== Cystatin-B (CSTB) in Bos taurus ==

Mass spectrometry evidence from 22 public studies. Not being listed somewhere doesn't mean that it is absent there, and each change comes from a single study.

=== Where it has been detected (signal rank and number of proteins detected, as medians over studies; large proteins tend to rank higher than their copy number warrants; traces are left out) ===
  rumen wall — no. 100 of 560 (1 study)
  vitreous humor — no. 180 of 1200 (1 study)
  endometrial epithelial cells — no. 230 of 1700 (1 study)
  myoblasts — no. 430 of 4800 (1 study)
  anterior pituitary — no. 450 of 3800 (1 study)
  testis — no. 780 of 4400 (1 study)
  MDBK cells — no. 670 of 3100 (1 study)
  milk — no. 250 of 400 (1 study)
  MDBK cells (Bos taurus with Caprine alphaherpesvirus 1) — no. 700 of 3100 (1 study)
  kidney — no. 940 of 5200 (1 study)
  submandibular gland — no. 830 of 3100 (1 study)
  cumulus cells — no. 760 of 2100 (1 study)
  milk somatic cells — no. 660 of 1500 (1 study)
  cerebral cortex — no. 670 of 1200 (1 study)
  rumen epithelium — no. 1200 of 3000 (1 study)
  blastocyst — no. 1200 of 2000 (1 study)
  arcuate nucleus — no. 1900 of 4300 (1 study)

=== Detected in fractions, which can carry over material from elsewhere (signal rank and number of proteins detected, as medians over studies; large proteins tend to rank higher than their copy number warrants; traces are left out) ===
  uterine fluid, extracellular vesicles — no. 150 of 1600 (2 studies, 120 to 180)
  milk, extracellular vesicles — no. 120 of 500 (1 study)

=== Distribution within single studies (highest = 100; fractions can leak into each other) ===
  ovarian cortex decellularized extracellular matrix 100, ovarian medulla decellularized extracellular matrix 78, oviduct decellularized extracellular matrix 45, endometrium decellularized extracellular matrix 24

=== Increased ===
  blastocyst vs 8-12 cell stage, in pools of 4 in vivo-developed embryos from Holstein donor cows: 2.7-fold (n=4)
  conventional differentiation medium vs undifferentiated myoblasts in myoblast medium, in primary bovine myoblast lines derived from skeletal muscle and expanded in culture: 2.1-fold (n=2)

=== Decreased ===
  heat inactivation after EV depletion vs no heat inactivation, in small extracellular vesicles isolated by ultracentrifugation from foetal bovine serum: 2.8-fold (n=3)
  heat inactivation after EV depletion vs heat inactivation before EV depletion, in small extracellular vesicles isolated by ultracentrifugation from foetal bovine serum: 3.2-fold (n=3)